== Neurospora crassa kyn-2 – Kynureninase 2 ==

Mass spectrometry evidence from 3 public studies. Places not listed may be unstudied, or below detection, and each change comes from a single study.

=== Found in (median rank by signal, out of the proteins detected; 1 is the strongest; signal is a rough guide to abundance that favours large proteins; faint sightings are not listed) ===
cultured cells	rank 1200 of 3200 (2 studies, 970 to 1500)
conidia	rank 1700 of 3600 (1 study)
mycelium	rank 1700 of 3600 (1 study)